## Aedes aegypti AaeL_AAEL010037 (phosphoglucomutase (alpha-D-glucose-1,6-bisphosphate-dependent))

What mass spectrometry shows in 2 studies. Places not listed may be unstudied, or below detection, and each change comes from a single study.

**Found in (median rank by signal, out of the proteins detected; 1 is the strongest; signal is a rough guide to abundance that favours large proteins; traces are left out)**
  Aag-2 cells (Aedes aegypti with Chikungunya virus)	#300 of 1300 (1 study)
  Aag-2 cells	#350 of 1400 (1 study)
  midgut	#720 of 2900 (1 study)